CTBP2, Uncharacterized protein in Gallus gallus

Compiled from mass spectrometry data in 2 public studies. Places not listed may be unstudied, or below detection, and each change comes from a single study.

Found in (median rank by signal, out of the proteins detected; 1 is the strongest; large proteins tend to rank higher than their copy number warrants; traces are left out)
• brain  rank 3800 of 6300 (1 study)

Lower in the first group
• chondrogenic micromass cultures from chicken embryonic limb bud chondroprogenitor cells | day 15 vs day 1 of chondrogenic culture | 2-fold (n=3)
• chondrogenic micromass cultures from chicken embryonic limb bud chondroprogenitor cells | day 6 vs day 1 of chondrogenic culture | 1.5-fold (n=3)